== Protein content of post-mortem human cerebellum from a healthy control donor (1 to 418 of 3765) ==

Cerebellar tissue was taken after death from an adult who died of causes unrelated to neurological disease. It served as the comparison brain in a study of mucolipidosis type IV, a lysosomal storage disorder caused by loss of the lysosomal cation channel TRPML1. The tissue was lysed in detergent and its proteins were digested and measured by label-free mass spectrometry.

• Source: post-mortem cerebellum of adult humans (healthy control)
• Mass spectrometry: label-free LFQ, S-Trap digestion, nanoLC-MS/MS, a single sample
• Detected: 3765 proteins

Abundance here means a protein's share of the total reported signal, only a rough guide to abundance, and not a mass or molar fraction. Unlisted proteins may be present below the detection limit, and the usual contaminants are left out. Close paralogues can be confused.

symbol	description	amount (%)
SPTAN1	Spectrin alpha chain, non-erythrocytic 1	2.2
DPYSL2	Dihydropyrimidinase-related protein 2	1.4
GAPDH	Glyceraldehyde-3-phosphate dehydrogenase	1.3
SPTBN1	Spectrin beta chain, non-erythrocytic 1	1.3
CKB	Creatine kinase B-type	1.1
ATP5F1A	ATP synthase F(1) complex subunit alpha, mitochondrial	0.97
H4C1	Histone H4	0.96
PEBP1	Phosphatidylethanolamine-binding protein 1	0.95
H3-3A/H3C15/H3-4/…	Histone H3.3	0.91
ENO1	Alpha-enolase	0.91
ATP5F1B	ATP synthase F(1) complex subunit beta, mitochondrial	0.9
TUBB	Tubulin beta chain	0.88
STXBP1	Syntaxin-binding protein 1	0.83
ALDOC	Fructose-bisphosphate aldolase C	0.75
TPI1	Triosephosphate isomerase	0.71
PLP1	Myelin proteolipid protein	0.7
DYNC1H1	Cytoplasmic dynein 1 heavy chain 1	0.69
PKM	Pyruvate kinase PKM	0.69
LDHB	L-lactate dehydrogenase B chain	0.64
ALDOA	Fructose-bisphosphate aldolase A	0.63
CLTC	Clathrin heavy chain 1	0.59
ENO2	Gamma-enolase	0.55
ACO2	Aconitate hydratase, mitochondrial	0.52
SLC1A3	Excitatory amino acid transporter 1	0.51
CNP	2',3'-cyclic-nucleotide 3'-phosphodiesterase	0.5
SYN1	Synapsin-1	0.5
LDHA	L-lactate dehydrogenase A chain	0.49
ATP1A2	Sodium/potassium-transporting ATPase subunit alpha-2	0.49
PPIA	Peptidyl-prolyl cis-trans isomerase A	0.44
VIM	Vimentin	0.44
HK1	Hexokinase-1	0.43
CNTN1	Contactin-1	0.41
HSPD1	60 kDa heat shock protein, mitochondrial	0.4
STX1B	Syntaxin-1B	0.4
TKT	Transketolase	0.4
NCAM1	Neural cell adhesion molecule 1	0.4
ALDH1A1	Aldehyde dehydrogenase 1A1	0.4
MBP	Myelin basic protein	0.4
GPI	Glucose-6-phosphate isomerase	0.39
PGK1	Phosphoglycerate kinase 1	0.37
MAP1B	Microtubule-associated protein 1B	0.37
ATP1A1	Sodium/potassium-transporting ATPase subunit alpha-1	0.36
HSPA8	Heat shock cognate 71 kDa protein	0.35
NEFM	Neurofilament medium polypeptide	0.34
GNAO1	Guanine nucleotide-binding protein G(o) subunit alpha	0.34
YWHAE	14-3-3 protein epsilon	0.33
PRDX1	Peroxiredoxin-1	0.33
MARCKS	Myristoylated alanine-rich C-kinase substrate	0.33
PLEC	Plectin	0.33
MDH2	Malate dehydrogenase, mitochondrial	0.33
NEFL	Neurofilament light polypeptide	0.32
NSF	Vesicle-fusing ATPase	0.31
ATP1A3	Sodium/potassium-transporting ATPase subunit alpha-3	0.31
ATP1B1	Sodium/potassium-transporting ATPase subunit beta-1	0.31
GPM6A	Neuronal membrane glycoprotein M6-a	0.31
RPS27A/UBA52/UBB/…	Ubiquitin-ribosomal protein eS31 fusion protein	0.3
GFAP	Glial fibrillary acidic protein	0.3
PRDX2	Peroxiredoxin-2	0.3
FAM120C	Constitutive coactivator of PPAR-gamma-like protein 2	0.29
HNRNPA2B1	Heterogeneous nuclear ribonucleoproteins A2/B1	0.29
DDAH1	N(G),N(G)-dimethylarginine dimethylaminohydrolase 1	0.28
ATP6V1A	V-type proton ATPase catalytic subunit A	0.28
BASP1	Brain acid soluble protein 1	0.28
GOT1	Aspartate aminotransferase, cytoplasmic	0.28
GOT2	Aspartate aminotransferase, mitochondrial	0.26
SPTBN2	Spectrin beta chain, non-erythrocytic 2	0.26
HSP90AA1	Heat shock protein HSP 90-alpha	0.26
INA	Alpha-internexin	0.26
HSP90AB1	Heat shock protein HSP 90-beta	0.25
PRDX6	Peroxiredoxin-6	0.25
YWHAZ	14-3-3 protein zeta/delta	0.25
CS	Citrate synthase, mitochondrial	0.24
CKMT1A	Creatine kinase U-type, mitochondrial	0.24
UCHL1	Ubiquitin carboxyl-terminal hydrolase isozyme L1	0.24
ITPR1	Inositol 1,4,5-trisphosphate-gated calcium channel ITPR1	0.23
HBD	Hemoglobin subunit delta	0.23
LMNB2	Lamin-B2	0.22
SLC25A3	Solute carrier family 25 member 3	0.22
GDI1	Rab GDP dissociation inhibitor alpha	0.21
ATP5PB	ATP synthase peripheral stalk subunit b, mitochondrial	0.2
PGAM1	Phosphoglycerate mutase 1	0.2
TUFM	Elongation factor Tu, mitochondrial	0.2
PARK7	Parkinson disease protein 7	0.19
ANXA6	Annexin A6	0.19
IDH3A	Isocitrate dehydrogenase [NAD] subunit alpha, mitochondrial	0.19
CANX	Calnexin	0.19
CRYAB	Alpha-crystallin B chain	0.19
UQCRC1	Cytochrome b-c1 complex subunit 1, mitochondrial	0.19
TNR	Tenascin-R	0.18
COX4I1	Cytochrome c oxidase subunit 4 isoform 1, mitochondrial	0.18
NEFH	Neurofilament heavy polypeptide	0.18
IGSF8	Immunoglobulin superfamily member 8	0.18
QDPR	Dihydropteridine reductase	0.18
FASN	Fatty acid synthase	0.18
MAP1A	Microtubule-associated protein 1A	0.17
NDUFS1	NADH-ubiquinone oxidoreductase 75 kDa subunit, mitochondrial	0.17
VCP	Transitional endoplasmic reticulum ATPase	0.17
EPB41L3	Band 4.1-like protein 3	0.17
SYP	Synaptophysin	0.17
HNRNPA3	Heterogeneous nuclear ribonucleoprotein A3	0.17
L1CAM	Neural cell adhesion molecule L1	0.17
PYGB	Glycogen phosphorylase, brain form	0.17
ANK2	Ankyrin-2	0.17
GLUL	Glutamine synthetase	0.17
HNRNPK	Heterogeneous nuclear ribonucleoprotein K	0.16
VCAN	Versican core protein	0.16
SYN2	Synapsin-2	0.16
TALDO1	Transaldolase	0.16
MAPT	Microtubule-associated protein tau	0.16
ATP5F1C	ATP synthase F(1) complex subunit gamma, mitochondrial	0.16
CA1	Carbonic anhydrase 1	0.16
HSPA9	Stress-70 protein, mitochondrial	0.16
ALDH6A1	Methylmalonate-semialdehyde/malonate-semialdehyde dehydrogenase [acylating], mitochondrial	0.15
CFL1	Cofilin-1	0.15
VDAC2	Non-selective voltage-gated ion channel VDAC2	0.15
PPP2R1A	Serine/threonine-protein phosphatase 2A 65 kDa regulatory subunit A alpha isoform	0.15
IMMT	MICOS complex subunit MIC60	0.15
HADHA	Trifunctional enzyme subunit alpha, mitochondrial	0.15
ATP2B2	Plasma membrane calcium-transporting ATPase 2	0.15
H2BC13/H2BC14/H2BC15/…	Histone H2B type 1-L	0.15
SYT1	Synaptotagmin-1	0.15
UQCRFS1/UQCRFS1P1	Cytochrome b-c1 complex subunit Rieske, mitochondrial	0.15
ATP6V1B2	V-type proton ATPase subunit B, brain isoform	0.15
HSPE1	10 kDa heat shock protein, mitochondrial	0.15
CAND1	Cullin-associated NEDD8-dissociated protein 1	0.15
ATP6V0A1	V-type proton ATPase 116 kDa subunit a 1	0.14
MAP2	Microtubule-associated protein 2	0.14
MDH1	Malate dehydrogenase, cytoplasmic	0.14
ACAT1	Acetyl-CoA acetyltransferase, mitochondrial	0.14
MT-CO2	Cytochrome c oxidase subunit 2	0.14
UQCRC2	Cytochrome b-c1 complex subunit 2, mitochondrial	0.14
GSN	Gelsolin	0.14
SND1	Staphylococcal nuclease domain-containing protein 1	0.14
SNAP25	Synaptosomal-associated protein 25	0.14
YWHAG	14-3-3 protein gamma	0.14
UBA1	Ubiquitin-like modifier-activating enzyme 1	0.13
CALR	Calreticulin	0.13
SCRN1	Secernin-1	0.13
AARS1	Alanine--tRNA ligase, cytoplasmic	0.13
EEF2	Elongation factor 2	0.13
ANXA5	Annexin A5	0.13
NPEPPS	Puromycin-sensitive aminopeptidase	0.13
STIP1	Stress-induced-phosphoprotein 1	0.13
PACSIN1	Protein kinase C and casein kinase substrate in neurons protein 1	0.13
ATP5PO	ATP synthase peripheral stalk subunit OSCP, mitochondrial	0.12
GSTP1	Glutathione S-transferase P	0.12
CRMP1	Dihydropyrimidinase-related protein 1	0.12
DNM1	Dynamin-1	0.12
ATP2A2	Sarcoplasmic/endoplasmic reticulum calcium ATPase 2	0.12
ATP1B2	Sodium/potassium-transporting ATPase subunit beta-2	0.12
VDAC1	Non-selective voltage-gated ion channel VDAC1	0.12
CISD1	CDGSH iron-sulfur domain-containing protein 1	0.12
SIRPA/SIRPB1	Tyrosine-protein phosphatase non-receptor type substrate 1	0.12
H1-0	Histone H1.0	0.12
LGALS1	Galectin-1	0.12
SEPTIN7	Septin-7	0.12
NFASC	Neurofascin	0.12
CRYM	Ketimine reductase mu-crystallin	0.12
SOD2	Superoxide dismutase [Mn], mitochondrial	0.12
CBR1	Carbonyl reductase [NADPH] 1	0.11
SUCLA2	Succinate--CoA ligase [ADP-forming] subunit beta, mitochondrial	0.11
HNRNPU	Heterogeneous nuclear ribonucleoprotein U	0.11
VSNL1	Visinin-like protein 1	0.11
GAP43	Neuromodulin	0.11
CA2	Carbonic anhydrase 2	0.11
AP2B1	AP-2 complex subunit beta	0.11
COX5B	Cytochrome c oxidase subunit 5B, mitochondrial	0.11
ADD1	Alpha-adducin	0.11
LMNA	Prelamin-A/C	0.11
SFPQ	Splicing factor, proline- and glutamine-rich	0.11
CYCS	Cytochrome c	0.11
GNB1	Guanine nucleotide-binding protein G(I)/G(S)/G(T) subunit beta-1	0.11
NDRG2	Protein NDRG2	0.11
SH3GL2	Endophilin-A1	0.11
NNT	NAD(P) transhydrogenase, mitochondrial	0.11
HNRNPM	Heterogeneous nuclear ribonucleoprotein M	0.11
ABAT	4-aminobutyrate aminotransferase, mitochondrial	0.1
LIN7C	Protein lin-7 homolog C	0.1
HSP90B1	Endoplasmin	0.1
HMGB1/HMGB1P1	High mobility group protein B1	0.1
HSPA5	Endoplasmic reticulum chaperone BiP	0.1
MATR3	Matrin-3	0.1
NPTN	Neuroplastin	0.1
PFKM	ATP-dependent 6-phosphofructokinase, muscle type	0.1
ARHGDIA	Rho GDP-dissociation inhibitor 1	0.1
MAPK1	Mitogen-activated protein kinase 1	0.1
HNRNPA1/HNRNPA1L2	Heterogeneous nuclear ribonucleoprotein A1	0.1
CTSD	Cathepsin D	0.1
RTN1	Reticulon-1	0.1
DLST	Dihydrolipoyllysine-residue succinyltransferase component of 2-oxoglutarate dehydrogenase complex, mitochondrial	0.1
IDH2	Isocitrate dehydrogenase [NADP], mitochondrial	0.1
PDHA1	Pyruvate dehydrogenase E1 component subunit alpha, somatic form, mitochondrial	0.1
DHX9	ATP-dependent RNA helicase A	0.1
NCL	Nucleolin	0.1
AK1	Adenylate kinase isoenzyme 1	0.1
PDIA3	Protein disulfide-isomerase A3	0.098
CALM3/CALM2/CALM1	Calmodulin-3	0.098
DLD	Dihydrolipoyl dehydrogenase, mitochondrial	0.097
OPA1	Dynamin-like GTPase OPA1, mitochondrial	0.096
SLC8A2	Sodium/calcium exchanger 2	0.096
ATP5PD	ATP synthase peripheral stalk subunit d, mitochondrial	0.095
YWHAH	14-3-3 protein eta	0.095
CALB1	Calbindin	0.093
TUBA4A	Tubulin alpha-4A chain	0.092
HSPA1B/HSPA1A	Heat shock 70 kDa protein 1B	0.092
TUBB4A	Tubulin beta-4A chain	0.091
SDHA	Succinate dehydrogenase [ubiquinone] flavoprotein subunit, mitochondrial	0.091
GATD3	Glutamine amidotransferase-like class 1 domain-containing protein 3, mitochondrial	0.091
SNCA	Alpha-synuclein	0.09
SFXN3	Sideroflexin-3	0.09
CCT8	T-complex protein 1 subunit theta	0.089
VAT1L	Synaptic vesicle membrane protein VAT-1 homolog-like	0.089
DPYSL5	Dihydropyrimidinase-related protein 5	0.089
MECP2	Methyl-CpG-binding protein 2	0.089
ALDH2	Aldehyde dehydrogenase, mitochondrial	0.088
ALDH9A1	4-trimethylaminobutyraldehyde dehydrogenase	0.087
SLC25A4	ADP/ATP translocase 1	0.087
GLUD1	Glutamate dehydrogenase 1, mitochondrial	0.087
PHB2	Prohibitin-2	0.087
AHNAK	Neuroblast differentiation-associated protein AHNAK	0.087
IDH3B	Isocitrate dehydrogenase [NAD] subunit beta, mitochondrial	0.086
TF	Serotransferrin	0.086
ADD2	Beta-adducin	0.085
AMPH	Amphiphysin	0.085
EPB41L1	Band 4.1-like protein 1	0.085
NDUFA9	NADH dehydrogenase [ubiquinone] 1 alpha subcomplex subunit 9, mitochondrial	0.084
THY1	Thy-1 membrane glycoprotein	0.084
SLC25A11	Mitochondrial 2-oxoglutarate/malate carrier protein	0.084
CCT3	T-complex protein 1 subunit gamma	0.083
PGM1	Phosphoglucomutase-1	0.082
CCT6A	T-complex protein 1 subunit zeta	0.082
CEND1	Cell cycle exit and neuronal differentiation protein 1	0.082
SLC25A5	ADP/ATP translocase 2	0.082
XRCC6	X-ray repair cross-complementing protein 6	0.082
PFKP	ATP-dependent 6-phosphofructokinase, platelet type	0.081
PSD3	PH and SEC7 domain-containing protein 3	0.081
STX1A	Syntaxin-1A	0.081
MYO5A	Unconventional myosin-Va	0.081
CCT5	T-complex protein 1 subunit epsilon	0.08
RTN4	Reticulon-4	0.08
OXCT1	Succinyl-CoA:3-ketoacid coenzyme A transferase 1, mitochondrial	0.08
GLS	Glutaminase kidney isoform, mitochondrial	0.079
CADM3	Cell adhesion molecule 3	0.078
HSPA4	Heat shock 70 kDa protein 4	0.078
DPYSL3	Dihydropyrimidinase-related protein 3	0.078
HNRNPD	Heterogeneous nuclear ribonucleoprotein D0	0.078
AK4	Adenylate kinase 4, mitochondrial	0.078
AKAP12	A-kinase anchor protein 12	0.077
SV2A	Synaptic vesicle glycoprotein 2A	0.077
NDUFV1	NADH dehydrogenase [ubiquinone] flavoprotein 1, mitochondrial	0.077
PHB1	Prohibitin 1	0.077
SLC1A2	Excitatory amino acid transporter 2	0.076
MACROH2A1	Core histone macro-H2A.1	0.076
PRDX5	Peroxiredoxin-5, mitochondrial	0.075
SNCG	Gamma-synuclein	0.074
CYC1	Cytochrome c1, heme protein, mitochondrial	0.074
ALDH5A1	Succinate-semialdehyde dehydrogenase, mitochondrial	0.074
HP1BP3	Heterochromatin protein 1-binding protein 3	0.074
HSPA6/HSPA7	Heat shock 70 kDa protein 6	0.073
GANAB	Neutral alpha-glucosidase AB	0.073
CCT2	T-complex protein 1 subunit beta	0.073
AP2A1	AP-2 complex subunit alpha-1	0.073
GPD2	Glycerol-3-phosphate dehydrogenase, mitochondrial	0.073
CAMK2B	Calcium/calmodulin-dependent protein kinase type II subunit beta	0.072
AP2M1	AP-2 complex subunit mu	0.072
CSRP1	Cysteine and glycine-rich protein 1	0.071
HADHB	Trifunctional enzyme subunit beta, mitochondrial	0.071
CPLX2	Complexin-2	0.07
MRPL27	Large ribosomal subunit protein bL27m	0.07
APOE	Apolipoprotein E	0.07
GDI2	Rab GDP dissociation inhibitor beta	0.069
NDUFS2	NADH dehydrogenase [ubiquinone] iron-sulfur protein 2, mitochondrial	0.069
NAPB	Beta-soluble NSF attachment protein	0.069
CD47	Leukocyte surface antigen CD47	0.069
RAN	GTP-binding nuclear protein Ran	0.069
SEPTIN4	Septin-4	0.069
SPTB	Spectrin beta chain, erythrocytic	0.068
CNDP2	Cytosolic non-specific dipeptidase	0.068
H1-10	Histone H1.10	0.067
AP2A2	AP-2 complex subunit alpha-2	0.067
COX6C	Cytochrome c oxidase subunit 6C	0.066
PHGDH	D-3-phosphoglycerate dehydrogenase	0.066
TCP1	T-complex protein 1 subunit alpha	0.066
ATP6V1H	V-type proton ATPase subunit H	0.066
SEPTIN3	Neuronal-specific septin-3	0.066
SLC25A12	Electrogenic aspartate/glutamate antiporter SLC25A12, mitochondrial	0.065
VAPA	Vesicle-associated membrane protein-associated protein A	0.065
FTH1	Ferritin heavy chain	0.065
LANCL1	Glutathione S-transferase LANCL1	0.065
GSTM3	Glutathione S-transferase Mu 3	0.065
YWHAQ	14-3-3 protein theta	0.065
DCTN1	Dynactin subunit 1	0.064
ARF1/ARF3	ADP-ribosylation factor 1	0.064
FLNA	Filamin-A	0.063
MTCH2	Mitochondrial carrier homolog 2	0.063
FKBP4	Peptidyl-prolyl cis-trans isomerase FKBP4	0.063
ACTN4	Alpha-actinin-4	0.063
SFXN1	Sideroflexin-1	0.062
VPS35	Vacuolar protein sorting-associated protein 35	0.062
DNAJC5	DnaJ homolog subfamily C member 5	0.062
DNM3	Dynamin-3	0.062
CCDC136	Coiled-coil domain-containing protein 136	0.062
S100B	Protein S100-B	0.062
NDUFA12	NADH dehydrogenase [ubiquinone] 1 alpha subcomplex subunit 12	0.062
ILF3	Interleukin enhancer-binding factor 3	0.061
AKR1B1	Aldo-keto reductase family 1 member B1	0.061
RTCB	RNA-splicing ligase RtcB homolog	0.061
CLTB	Clathrin light chain B	0.06
CA4	Carbonic anhydrase 4	0.06
PRKDC	DNA-dependent protein kinase catalytic subunit	0.06
NDUFS4	NADH dehydrogenase [ubiquinone] iron-sulfur protein 4, mitochondrial	0.059
ST13/ST13P4/ST13P5	Hsc70-interacting protein	0.059
PVALB	Parvalbumin alpha	0.059
EEF1A1/EEF1A1P5	Elongation factor 1-alpha 1	0.059
VDAC3	Non-selective voltage-gated ion channel VDAC3	0.059
SLC17A7	Vesicular glutamate transporter 1	0.058
SLC12A5	Solute carrier family 12 member 5	0.058
RAP1GDS1	Rap1 GTPase-GDP dissociation stimulator 1	0.058
RAB14	Ras-related protein Rab-14	0.058
CALB2	Calretinin	0.058
MAP4	Microtubule-associated protein 4	0.057
NCKAP1	Nck-associated protein 1	0.057
XRCC5	X-ray repair cross-complementing protein 5	0.057
SEPTIN5	Septin-5	0.057
EEF1G	Elongation factor 1-gamma	0.057
MYH9	Myosin-9	0.057
ATP6V1E1	V-type proton ATPase subunit E 1	0.057
P4HB	Protein disulfide-isomerase	0.056
FBXO2	F-box only protein 2	0.056
LMNB1	Lamin-B1	0.056
COL1A2	Collagen alpha-2(I) chain	0.056
PTPRZ1	Receptor-type tyrosine-protein phosphatase zeta	0.056
ALDH1L1	Cytosolic 10-formyltetrahydrofolate dehydrogenase	0.056
NAPA	Alpha-soluble NSF attachment protein	0.056
TPPP	Tubulin polymerization-promoting protein	0.056
FH	Fumarate hydratase, mitochondrial	0.056
TAGLN3	Transgelin-3	0.056
ATP2B1	Plasma membrane calcium-transporting ATPase 1	0.056
NRCAM	Neuronal cell adhesion molecule	0.055
IGHG1	Immunoglobulin heavy constant gamma 1	0.055
ATP6V0D1	V-type proton ATPase subunit d 1	0.055
SYNJ1	Synaptojanin-1	0.055
ACLY	ATP-citrate synthase	0.054
ANXA2/ANXA2P2	Annexin A2	0.054
CADM4	Cell adhesion molecule 4	0.054
YWHAB	14-3-3 protein beta/alpha	0.053
MSN	Moesin	0.053
TPM4	Tropomyosin alpha-4 chain	0.053
ADD3	Gamma-adducin	0.052
LTA4H	Leukotriene A-4 hydrolase	0.052
OGDH	2-oxoglutarate dehydrogenase complex component E1	0.052
CLDN11	Claudin-11	0.052
LRPPRC	Leucine-rich PPR motif-containing protein, mitochondrial	0.052
COX6A1	Cytochrome c oxidase subunit 6A1, mitochondrial	0.052
COX6B1	Cytochrome c oxidase subunit 6B1	0.052
CLTA	Clathrin light chain A	0.052
PGD	6-phosphogluconate dehydrogenase, decarboxylating	0.052
RAB11B/RAB11A	Ras-related protein Rab-11B	0.052
PYGM	Glycogen phosphorylase, muscle form	0.052
EIF4A2	Eukaryotic initiation factor 4A-II	0.052
CAMK2D	Calcium/calmodulin-dependent protein kinase type II subunit delta	0.051
MAP6	Microtubule-associated protein 6	0.051
SLC3A2	Amino acid transporter heavy chain SLC3A2	0.051
MYH10	Myosin-10	0.051
SEPTIN9	Septin-9	0.051
ETFB	Electron transfer flavoprotein subunit beta	0.05
SYT2	Synaptotagmin-2	0.05
WDR1	WD repeat-containing protein 1	0.05
ATP6V0C	V-type proton ATPase 16 kDa proteolipid subunit c	0.05
SEPTIN8	Septin-8	0.05
GSTO1	Glutathione S-transferase omega-1	0.05
DLAT	Dihydrolipoyllysine-residue acetyltransferase component of pyruvate dehydrogenase complex, mitochondrial	0.05
FABP7	Fatty acid-binding protein, brain	0.05
RAB3A	Ras-related protein Rab-3A	0.049
RAC1/RAC2	Ras-related C3 botulinum toxin substrate 1	0.049
DCXR	L-xylulose reductase	0.049
CCT7	T-complex protein 1 subunit eta	0.049
HPCAL1	Hippocalcin-like protein 1	0.049
FSCN1	Fascin	0.049
PPP3CA	Protein phosphatase 3 catalytic subunit alpha	0.049
HAGH	Hydroxyacylglutathione hydrolase, mitochondrial	0.048
CADPS	Calcium-dependent secretion activator 1	0.048
HNRNPC/HNRNPCL4/HNRNPCL1/…	Heterogeneous nuclear ribonucleoproteins C1/C2	0.048
LSAMP	Limbic system-associated membrane protein	0.048
PAFAH1B1	Platelet-activating factor acetylhydrolase IB subunit beta	0.048
TOMM70	Mitochondrial import receptor subunit TOM70	0.048
COL6A3	Collagen alpha-3(VI) chain	0.048
PSIP1	PC4 and SFRS1-interacting protein	0.048
MOG	Myelin-oligodendrocyte glycoprotein	0.048
ARPC2	Actin-related protein 2/3 complex subunit 2	0.048
PFKL	ATP-dependent 6-phosphofructokinase, liver type	0.048
FABP5	Fatty acid-binding protein 5	0.048
CCT4	T-complex protein 1 subunit delta	0.048
HNRNPL	Heterogeneous nuclear ribonucleoprotein L	0.047
DBI	Acyl-CoA-binding protein	0.047
SYNE1	Nesprin-1	0.047
OLA1	Obg-like ATPase 1	0.047
MACF1	Microtubule-actin cross-linking factor 1, isoforms 1/2/3/4/5	0.047
H1-2	Histone H1.2	0.047
PRDX3	Thioredoxin-dependent peroxide reductase, mitochondrial	0.047
ALDH7A1	Alpha-aminoadipic semialdehyde dehydrogenase	0.047
SLC4A4	Electrogenic sodium bicarbonate cotransporter 1	0.047
ACOT7	Cytosolic acyl coenzyme A thioester hydrolase	0.047
CNTNAP1	Contactin-associated protein 1	0.047
GRID2	Glutamate receptor ionotropic, delta-2	0.047
HAPLN2	Hyaluronan and proteoglycan link protein 2	0.046
PC	Pyruvate carboxylase, mitochondrial	0.046
COTL1	Coactosin-like protein	0.046
WDR7	WD repeat-containing protein 7	0.046
APOA1	Apolipoprotein A-I	0.045
UBE2N/UBE2NL	Ubiquitin-conjugating enzyme E2 N	0.045
ACTR2	Actin-related protein 2	0.045
CDC42	Cell division control protein 42 homolog	0.045
ANK1	Ankyrin-1	0.045
DNM2	Dynamin-2	0.045
BSN	Protein bassoon	0.044
CNRIP1	CB1 cannabinoid receptor-interacting protein 1	0.044
SERPINA1	Alpha-1-antitrypsin	0.044

Cytoskeletal spectrins, glycolytic enzymes and synaptic proteins such as syntaxin-binding protein 1 and synapsin-1 rank among the most abundant proteins. Aldolase C, an isoform enriched in cerebellar Purkinje cells and astrocytes, ranks higher than in most tissues. Values are each protein's share of total measured intensity, not absolute amounts, and all come from a single donor.